## Arabidopsis thaliana SIZ1 (E3 SUMO-protein ligase SIZ1)

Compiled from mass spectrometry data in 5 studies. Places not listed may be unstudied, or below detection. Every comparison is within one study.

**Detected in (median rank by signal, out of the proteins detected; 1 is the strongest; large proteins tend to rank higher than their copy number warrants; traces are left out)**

* seedling | rank 3100 of 6100 (2 studies, 2400 to 3900)

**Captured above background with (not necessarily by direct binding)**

* ACINUSΔRSB-TurboID vs TurboID-YFP control, in streptavidin pull-downs from 10-day-old Arabidopsis thaliana seedlings: quantified only in ACINUS ΔRSB-TurboID (n=3)
* histone H2B-TurboID pull-down vs nuclear TurboID-YFP control, in biotin-labelled streptavidin pull-downs from transgenic Arabidopsis thaliana seedlings expressing nuclear TurboID-YFP: 3.1x (n=3)
* AP1 pull-down vs YFP alone, in GFP-trap pull-downs from nuclei of Arabidopsis thaliana shoot tissue: 6.5x (n=3)
* CHR4 pull-down vs YFP alone, in GFP-trap pull-downs from nuclei of Arabidopsis thaliana shoot tissue: 34x (n=3)